yraQ – UPF0718 protein YraQ in Escherichia coli

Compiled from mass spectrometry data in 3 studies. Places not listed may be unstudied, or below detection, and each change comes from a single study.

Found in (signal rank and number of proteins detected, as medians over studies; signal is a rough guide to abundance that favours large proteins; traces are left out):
  biofilm | no. 1300 of 2400 (1 study)

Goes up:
  nitroxoline-resistant mutant M7 vs wild type, in Escherichia coli ATCC 25922 grown to early stationary phase in Mueller-Hinton broth: 5.9-fold (n=4)

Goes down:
  glucose plus casamino acids vs glucose only, wild type, in Escherichia coli BW25113 cells grown in M9 minimal medium: quantified only in WT glucose (n=3)